== Probable sulfate-binding lipoprotein SubI (subI), Mycobacterium tuberculosis ==

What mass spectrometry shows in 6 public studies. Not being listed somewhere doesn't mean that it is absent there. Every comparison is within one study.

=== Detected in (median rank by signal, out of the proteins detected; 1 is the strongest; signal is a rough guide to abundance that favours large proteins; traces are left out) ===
* cultured cells  no. 1100 of 2100 (4 studies, 770 to 1600)

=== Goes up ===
* corramycin (0.125x MIC, 5 d) vs DMSO — Mycobacterium tuberculosis H37Ra cells grown in 7H9 medium with OADC — 1.6-fold (n=4)
* acid stress pH 4.5 vs pH 6.5 — culture filtrate of Mycobacterium tuberculosis clinical isolate S169 cultures — 2.7-fold (n=3)